# Mus musculus Psmd3 (26S proteasome non-ATPase regulatory subunit 3) [P14685] (entries 1 to 237 of 474)

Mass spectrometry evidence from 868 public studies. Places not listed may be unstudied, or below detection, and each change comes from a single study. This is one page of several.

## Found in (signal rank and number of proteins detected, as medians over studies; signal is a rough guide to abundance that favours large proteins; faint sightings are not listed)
- KPK cells  #120 of 3700 (1 study)
- activated CD4+ T cells  #140 of 4600 (2 studies, 130 to 150)
- B16 cells  #160 of 5600 (1 study)
- B16-F10 cells  #200 of 7400 (1 study)
- NSC-34 cells  #200 of 6300 (1 study)
- spinal cord neural stem cells  #200 of 5400 (1 study)
- KP-1 cells  #170 of 3600 (1 study)
- LLC cells  #220 of 5500 (1 study)
- MH22a cells  #240 of 6300 (1 study)
- J774A.1 cells (Mus musculus with Mycobacterium smegmatis)  #68 of 430 (1 study)
- 3T3-L1 adipocytes  #180 of 3000 (1 study)
- Th17 cells  #230 of 4600 (2 studies, 200 to 260)
- LM3 cells  #260 of 5800 (1 study)
- reticulocytes  #160 of 2000 (1 study)
- N9 microglia  #290 of 6300 (1 study)
- lung fibroblasts  #310 of 7100 (1 study)
- lymph node T cells  #310 of 7000 (1 study)
- cortical neurons (Mus musculus with West Nile virus)  #260 of 4800 (1 study)
- lens fiber cells  #180 of 2300 (1 study)
- spinal cord stem cell cultures  #270 of 4900 (1 study)
- ML-1 cells  #330 of 7000 (1 study)
- tail tendon  #190 of 2300 (1 study)
- posterior presomitic mesoderm  #350 of 7400 (1 study)
- iKras PDAC cells  #290 of 5100 (1 study)
- anterior presomitic mesoderm  #350 of 7500 (1 study)
- activated B cells  #360 of 7800 (2 studies, 340 to 390)
- Th2 cells  #360 of 7200 (2 studies, 240 to 480)
- somites  #370 of 7500 (1 study)
- gastruloids  #310 of 5000 (1 study)
- pancreatic cancer organoids  #320 of 5100 (1 study)
- embryo head  #400 of 7400 (1 study)
- neocortex  #350 of 5100 (1 study)
- T-cell blasts  #330 of 4100 (1 study)
- alveolar type 2 cells  #320 of 3700 (1 study)
- cortical cultures (Mus musculus with Human alphaherpesvirus 1)  #330 of 4100 (1 study)
- fibroblasts  #420 of 6400 (2 studies, 380 to 450)
- sperm  #340 of 4200 (3 studies, 310 to 560)
- cortical thymic epithelial cells  #290 of 2900 (1 study)
- granulosa cells  #300 of 3200 (1 study)
- MutuDC cells  #420 of 6400 (1 study)
- head  #400 of 5800 (1 study)
- preosteoclasts  #400 of 5600 (1 study)
- diaphragm  #420 of 6100 (1 study)
- spermatocytes  #460 of 7000 (1 study)
- skin fibroblasts  #400 of 5400 (1 study)
- spleen B cells  #420 of 5900 (2 studies, 390 to 450)
- bone marrow pro/pre-B cells  #360 of 4200 (1 study)
- mini-oocytes  #460 of 6000 (1 study)
- MPC3 cells  #300 of 2500 (1 study)
- C2C12 myoblasts  #250 of 1700 (1 study)
- activated splenocytes  #430 of 5000 (1 study)
- cardiac endothelial cells  #280 of 2100 (1 study)
- cortical projection neurons  #230 of 1400 (1 study)
- muscle satellite cells  #320 of 2700 (1 study)
- cytotoxic T cells  #500 of 6600 (5 studies, 380 to 650)
- round spermatids  #500 of 6100 (2 studies, 430 to 560)
- blood progenitor cells  #580 of 8300 (1 study)
- colon (Mus musculus with Citrobacter rodentium)  #440 of 4700 (1 study)
- lung tumor-derived cells  #270 of 1800 (1 study)
- rectus femoris muscle  #330 of 2700 (1 study)
- spermatogonia  #500 of 5900 (2 studies, 480 to 510)
- neuroblastoma tumor  #590 of 8200 (2 studies, 520 to 660)
- lung neutrophils  #410 of 4000 (2 studies, 360 to 460)
- naive CD4+ T cells  #380 of 3500 (4 studies, 160 to 610)
- cortical astrocytes  #410 of 3900 (2 studies, 190 to 620)
- natural killer cells  #440 of 4600 (2 studies, 390 to 500)
- CD8+ T cells  #530 of 6500 (15 studies, middle half 480 to 710)
- NCU10K cells  #400 of 3600 (1 study)
- midbrain  #470 of 5100 (1 study)
- cardiac outflow tract  #530 of 6200 (1 study)
- Hoxb8-FL cells  #340 of 2600 (1 study)
- thalamus  #640 of 8800 (1 study)
- naive CD8+ T cells  #470 of 4700 (2 studies, 350 to 600)
- induced regulatory T cells  #420 of 3800 (1 study)
- osteoclasts  #400 of 3400 (1 study)
- nucleus pulposus  #450 of 4300 (1 study)
- hematopoietic progenitor cells  #570 of 6600 (1 study)
- cortical GFP-negative cells  #440 of 3900 (2 studies, 210 to 680)
- lens  #390 of 3100 (2 studies, 380 to 400)
- prefrontal cortex  #530 of 5600 (4 studies, 370 to 1100)
- lung tumor  #500 of 5000 (2 studies, 490 to 520)
- cultured microglia  #600 of 7000 (1 study)
- retinal progenitor cells  #500 of 4700 (1 study)
- small cell lung cancer cells  #550 of 5700 (1 study)
- CD4+ T cells  #590 of 6600 (8 studies, middle half 520 to 640)
- RAW264.7 cells (Mus musculus with Streptococcus suis)  #390 of 2800 (1 study)
- podocytes  #540 of 5500 (2 studies, 410 to 670)
- embryonic cerebral cortex  #570 of 6200 (2 studies, 530 to 620)
- testis  #540 of 5500 (8 studies, middle half 360 to 770)
- preCFU-E bone marrow progenitors  #490 of 4400 (1 study)
- IMG microglial cells  #640 of 7700 (2 studies, 640 to 650)
- C2C12 cells  #570 of 6100 (2 studies, 570 to 580)
- bEnd.3 cells  #540 of 5300 (2 studies, 420 to 660)
- cortical cultures  #480 of 4200 (1 study)
- Ba/F3 cells  #520 of 4900 (3 studies, 520 to 550)
- thymus  #660 of 7800 (3 studies, 380 to 920)
- hippocampal neurons  #640 of 7300 (2 studies, 620 to 660)
- monocytic MDSCs  #320 of 1900 (1 study)
- pericytes  #530 of 5000 (1 study)
- alveolar macrophages  #480 of 4000 (1 study)
- neural progenitor cells  #370 of 2400 (3 studies, 230 to 460)
- embryonic stem cells  #530 of 4900 (26 studies, middle half 370 to 800)
- hematopoietic stem cells  #530 of 4900 (2 studies, 400 to 660)
- tenocytes  #600 of 6200 (1 study)
- embryo  #560 of 5400 (2 studies, 460 to 670)
- cortical neurons  #540 of 4900 (9 studies, middle half 300 to 730)
- preMegE bone marrow progenitors  #510 of 4200 (1 study)
- lung adenocarcinoma cells  #580 of 5500 (1 study)
- cancer-associated fibroblasts  #590 of 5500 (1 study)
- T cells  #570 of 5100 (4 studies, 300 to 640)
- muscle  #480 of 3500 (3 studies, 380 to 480)
- blastocyst  #530 of 4200 (5 studies, 280 to 2400)
- spleen  #640 of 6100 (13 studies, middle half 470 to 940)
- spinal cord macrophages  #750 of 8400 (1 study)
- distal colon  #640 of 6000 (1 study)
- pre-B cells  #460 of 3000 (2 studies, 290 to 620)
- cortico-hippocampal neurons  #520 of 3800 (1 study)
- soleus muscle  #550 of 4200 (7 studies, 340 to 830)
- neural stem cells  #510 of 3600 (4 studies, 370 to 740)
- CLU177 cells  #550 of 4100 (1 study)
- CT26 cells  #390 of 2100 (1 study)
- NIH-3T3 cells  #560 of 4300 (9 studies, middle half 440 to 620)
- lymph node fibroblastic reticular cells  #450 of 2800 (1 study)
- pancreatic islets  #660 of 5700 (6 studies, 450 to 1300)
- BV-2 cells  #680 of 6000 (5 studies, 560 to 750)
- J774A.1 cells  #500 of 3200 (2 studies, 100 to 890)
- proximal colon  #680 of 5900 (1 study)
- blood basophils  #540 of 3700 (1 study)
- paw skin  #740 of 6900 (2 studies, 680 to 810)
- cultured hippocampal neurons  #590 of 4400 (1 study)
- embryonic fibroblasts  #620 of 4800 (26 studies, middle half 530 to 740)
- E0771 cells  #700 of 6000 (1 study)
- liver sinusoidal endothelial cells  #730 of 6500 (1 study)
- dorsal root ganglion  #800 of 7900 (3 studies, 360 to 1000)
- peritoneal exudate cells  #620 of 4700 (1 study)
- fetal liver HSPCs  #560 of 3800 (1 study)
- forebrain excitatory neurons  #620 of 4700 (1 study)
- gastric epithelial cells  #600 of 4400 (1 study)
- kidney medullary cells  #590 of 4200 (1 study)
- bone marrow monocytes  #590 of 4100 (1 study)
- immortalized macrophages  #540 of 3400 (2 studies, 390 to 680)
- dorsal root ganglion macrophages  #400 of 1900 (1 study)
- peritoneal mast cells  #640 of 4700 (1 study)
- AML12 cells  #590 of 4100 (3 studies, 360 to 740)
- cardiomyocytes  #400 of 1800 (3 studies, 270 to 650)
- AML cells  #700 of 5600 (1 study)
- back skin  #560 of 3600 (1 study)
- MEF cells  #680 of 5100 (1 study)
- hippocampal slice culture  #400 of 1800 (1 study)
- bone marrow inflammatory monocytes  #780 of 6700 (1 study)
- Pfa1 cells  #610 of 4100 (1 study)
- neural retina  #760 of 6200 (2 studies, 710 to 810)
- forepaw  #570 of 3500 (1 study)
- RAW264.7 cells  #680 of 4900 (5 studies, 540 to 900)
- extensor digitorum longus muscle  #570 of 3400 (2 studies, 480 to 650)
- primary neurons  #690 of 5000 (2 studies, 610 to 770)
- mammary tumor cells  #510 of 2800 (2 studies, 350 to 680)
- pluripotent stem cells  #820 of 7000 (1 study)
- BMA3.1A7 cells  #730 of 5500 (1 study)
- Hepa 1-6 cells  #770 of 6100 (2 studies, 440 to 1100)
- liver endothelial cells  #630 of 4100 (1 study)
- thoracic aorta  #880 of 7900 (1 study)
- left atrium  #720 of 5300 (2 studies, 630 to 810)
- bone marrow-derived macrophages  #610 of 3600 (13 studies, middle half 410 to 880)
- γδT17 cells  #810 of 6100 (1 study)
- right atrium  #770 of 5500 (2 studies, 680 to 870)
- pancreas  #870 of 7000 (3 studies, 730 to 1100)
- leukemia stem cells  #810 of 6100 (2 studies, 610 to 1000)
- germinal vesicle oocytes  #640 of 3800 (2 studies, 560 to 730)
- primary myoblasts  #750 of 5000 (2 studies, 550 to 950)
- glomeruli  #1000 of 9700 (1 study)
- morula  #530 of 2400 (4 studies, 340 to 1000)
- calvarial osteoblasts  #760 of 4800 (1 study)
- MII oocytes  #790 of 5200 (3 studies, 640 to 870)
- immortalized bone marrow-derived macrophages  #730 of 4400 (5 studies, 380 to 2200)
- bone marrow neutrophils  #700 of 4000 (3 studies, 410 to 1300)
- B cells  #860 of 6000 (3 studies, 520 to 880)
- flexor digitorum brevis muscle  #460 of 1700 (1 study)
- colon epithelial cells  #770 of 4700 (5 studies, 450 to 1200)
- kidney glomerulus  #1100 of 8800 (1 study)
- submandibular gland  #700 of 3900 (1 study)
- Hoxb8-derived macrophages  #810 of 5100 (2 studies, 730 to 900)
- ventral tegmental area  #650 of 3200 (1 study)
- ovary  #940 of 6900 (2 studies, 660 to 1200)
- sublingual gland  #710 of 3900 (1 study)
- hepatocytes  #720 of 3900 (5 studies, 390 to 2400)
- microglia  #860 of 5600 (10 studies, middle half 790 to 1000)
- 8-cell embryo  #500 of 1900 (4 studies, 450 to 750)
- reprogrammed hepatocytes  #710 of 3800 (1 study)
- inhibitory forebrain neurons  #710 of 3800 (1 study)
- EpH4 cells  #490 of 1800 (1 study)
- Paneth cells  #790 of 4600 (1 study)
- Y1 cells  #690 of 3400 (1 study)
- full-grown oocytes  #670 of 3200 (2 studies, 550 to 780)
- small intestine  #850 of 5200 (3 studies, 480 to 1300)
- pulmonary artery smooth muscle cells  #560 of 2200 (1 study)
- oocytes  #630 of 2800 (6 studies, 470 to 830)
- Paneth cells (Mus musculus with Salmonella enterica)  #810 of 4600 (1 study)
- glomerular endothelial cells  #760 of 4000 (1 study)
- late 1-cell embryo  #870 of 5200 (2 studies, 760 to 990)
- muscle stem cells  #930 of 5900 (2 studies, 800 to 1100)
- skeletal muscle fibers  #470 of 1500 (3 studies, 420 to 770)
- marginal zone B cells  #860 of 4900 (1 study)
- splenic marginal zone B cells  #860 of 4900 (1 study)
- CGR8 cells  #960 of 6000 (1 study)
- cerebral cortex  #830 of 4500 (15 studies, middle half 560 to 1200)
- TtT/GF cells  #550 of 2000 (1 study)
- mesangial cells  #730 of 3500 (1 study)
- late 2-cell embryo  #900 of 5200 (2 studies, 730 to 1100)
- ear dermis  #550 of 2000 (1 study)
- Neuro-2a cells  #900 of 5200 (4 studies, 520 to 1200)
- peritoneal macrophages  #1000 of 6800 (1 study)
- liver  #860 of 4600 (92 studies, middle half 580 to 1100)
- stomach  #1100 of 7700 (3 studies, 1100 to 1200)
- splenic red pulp macrophages  #1000 of 6400 (1 study)
- 1-cell embryo  #570 of 2000 (2 studies, 530 to 610)
- macrophages  #950 of 5500 (2 studies, 840 to 1100)
- activated T cells  #610 of 2300 (1 study)
- brain  #920 of 5000 (43 studies, middle half 640 to 1300)
- Hoxb8 progenitor cells  #900 of 4800 (1 study)
- colon  #760 of 3400 (11 studies, middle half 660 to 950)
- colon epithelium (Mus musculus with Citrobacter rodentium)  #1000 of 6300 (1 study)
- lacrimal gland  #500 of 1500 (1 study)
- heart left ventricle  #700 of 2900 (7 studies, 330 to 990)
- Pfa1 embryonic fibroblasts  #580 of 1900 (1 study)
- triceps brachii muscle  #590 of 2000 (1 study)
- GT1-7 cells  #820 of 3700 (1 study)
- metaphase II oocytes  #540 of 1600 (1 study)
- bone marrow-derived dendritic cells  #730 of 2900 (2 studies, 690 to 770)
- cortex  #880 of 4200 (3 studies, 770 to 1200)
- bone marrow  #700 of 2600 (5 studies, 510 to 1000)
- large intestine  #1200 of 7300 (1 study)
- skeletal muscle  #780 of 3200 (17 studies, middle half 500 to 950)
- lung  #1000 of 5400 (20 studies, middle half 890 to 1200)
- bone marrow-derived dendritic cells (Mus musculus with Murine coronavirus)  #700 of 2600 (1 study)
- quadriceps muscle  #770 of 3100 (3 studies, 490 to 840)
- left ventricle  #950 of 4700 (6 studies, 680 to 1100)